Title: TG 20:1_32:2

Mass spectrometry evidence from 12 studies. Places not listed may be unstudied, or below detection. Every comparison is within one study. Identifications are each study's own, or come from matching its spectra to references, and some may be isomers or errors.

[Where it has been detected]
- blood plasma (Homo sapiens)  4 studies
- blood serum (Homo sapiens)  1 study
- umbilical cord blood plasma (Homo sapiens)  1 study
- MCF-7 cells (Homo sapiens)  1 study
- T-47D cells (Homo sapiens)  1 study
- A549 cells (Homo sapiens)  1 study
- blood plasma (Mus musculus)  1 study
- liver (Mus musculus)  1 study
- white adipose tissue (Myotis lucifugus)  1 study

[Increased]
- plasma of mice bearing WM3000 human melanoma xenografts | long-chain triglyceride ketogenic diet vs control diet | 1.6x (n=12)
- plasma of mice bearing WM3000 human melanoma xenografts | LCT-MCT ketogenic diet vs control diet | 1.5x (n=12)
- bone marrow-derived macrophages from male C57BL/6J mice | TLR2 ligand (48 h) vs no ligand, both preloaded with acetylated LDL | 2.3x (n=4)
- bone marrow-derived macrophages from male C57BL/6J mice | TLR3 ligand (48 h) vs no ligand, both preloaded with acetylated LDL | 4.7x (n=4)
- bone marrow-derived macrophages from male C57BL/6J mice | TLR4 ligand (48 h) vs no ligand, both preloaded with acetylated LDL | 6x (n=4)
- bone marrow-derived macrophages from male C57BL/6J mice | TLR7 ligand (48 h) vs no ligand, both preloaded with acetylated LDL | 5.3x (n=4)
- bone marrow-derived macrophages from male C57BL/6J mice | TLR9 ligand (48 h) vs no ligand, both preloaded with acetylated LDL | 2.6x (n=4)

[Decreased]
- human T-47D breast cancer cells | giredestrant (1 nM, 7 days) vs DMSO | 2x (n=4)
- human T-47D breast cancer cells | palbociclib (200 nM, 7 days) vs DMSO | 1.6x (n=4)
- human T-47D breast cancer cells | giredestrant plus palbociclib (7 days) vs DMSO | 4.7x (n=4)